CDH1 (Cadherin-1) in Gallus gallus

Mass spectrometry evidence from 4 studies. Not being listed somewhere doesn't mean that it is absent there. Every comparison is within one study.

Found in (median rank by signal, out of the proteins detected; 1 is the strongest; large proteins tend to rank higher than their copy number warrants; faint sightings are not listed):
• eggshell | rank 43 of 95 (1 study)
• blood plasma | rank 180 of 660 (1 study)
• bursa of Fabricius (Gallus gallus with Reticuloendotheliosis virus) | rank 760 of 5600 (1 study)
• liver | rank 890 of 5300 (1 study)